Title: P02276 Histone H2A.2.1 in Triticum aestivum

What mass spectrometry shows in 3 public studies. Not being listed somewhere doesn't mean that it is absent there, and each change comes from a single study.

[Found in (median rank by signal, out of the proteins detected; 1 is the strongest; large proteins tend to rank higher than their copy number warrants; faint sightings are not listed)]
root | rank 260 of 6100 (1 study)
leaf | rank 1800 of 4100 (1 study)

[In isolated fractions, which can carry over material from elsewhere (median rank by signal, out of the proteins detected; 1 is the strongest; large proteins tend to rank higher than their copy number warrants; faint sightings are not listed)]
grain flour, albumin/globulin extract | rank 110 of 430 (1 study)